Free cholesterol, cholesteryl esters and diacylglycerols in cultured human adipose stem cells

Undifferentiated adipose stem cells, isolated from subcutaneous abdominal fat of a healthy adult donor and expanded with FGF-2, served as unedited controls in a study of ADH1B, an alcohol dehydrogenase. Neutral lipids were quantified by targeted reversed-phase LC-MS/MS, covering free cholesterol, cholesteryl esters and diacylglycerols.

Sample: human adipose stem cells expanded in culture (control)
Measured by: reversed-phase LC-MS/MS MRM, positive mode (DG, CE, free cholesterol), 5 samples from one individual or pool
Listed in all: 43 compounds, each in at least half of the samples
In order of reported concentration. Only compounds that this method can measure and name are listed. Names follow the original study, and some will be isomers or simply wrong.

Cholesterol
CE 18:1
DG 16:0_18:1
DG 18:1_18:1
CE 18:2
DG 18:0_20:4
CE 22:6
CE 22:5
DG 16:0_16:0
CE 18:3
DG 18:1_20:4
DG 16:0_20:4
CE 16:0
DG 18:0_18:1
DG 16:0_22:6
DG 16:1_18:1
DG 16:0_18:2
CE 18:0
CE 16:1
DG 18:1_22:6
DG 16:0_22:5
CE 20:4
DG 18:1_18:2
DG 16:0_18:0
DG 18:0_18:2
DG 18:0_20:3
CE 20:3
DG 16:0_20:3
DG 18:1_20:3
DG 14:0_18:1
DG 16:1_20:4
DG 16:0_20:5
DG 18:1_20:2
DG 18:0_18:0
DG 18:2_18:2
DG 16:1_18:2
DG 16:0_18:3
DG 18:2_20:4
DG 18:1_18:3
DG 14:0_16:1
DG 14:0_18:2
DG 16:1_18:3
DG 18:2_18:3

Free cholesterol far exceeds any single cholesteryl ester or diacylglycerol, which fits proliferating cells that store little neutral lipid. Cholesteryl oleate (CE 18:1) is the leading ester. The most abundant diacylglycerols are DG 16:0_18:1 and DG 18:1_18:1, followed by stearoyl-arachidonoyl DG 18:0_20:4.